## SUDS3 (SDS3 homolog, SIN3A corepressor complex component) in Gallus gallus

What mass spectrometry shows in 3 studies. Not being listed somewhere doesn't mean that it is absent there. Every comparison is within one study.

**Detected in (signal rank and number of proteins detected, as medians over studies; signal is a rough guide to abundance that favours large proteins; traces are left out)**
• midbrain: #2500 of 5800 (1 study)
• bursa of Fabricius (Gallus gallus with Reticuloendotheliosis virus): #2900 of 5600 (1 study)

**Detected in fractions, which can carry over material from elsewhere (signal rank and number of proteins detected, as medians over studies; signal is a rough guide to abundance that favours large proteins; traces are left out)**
• DT40 cells, chromatin: #1200 of 4200 (1 study)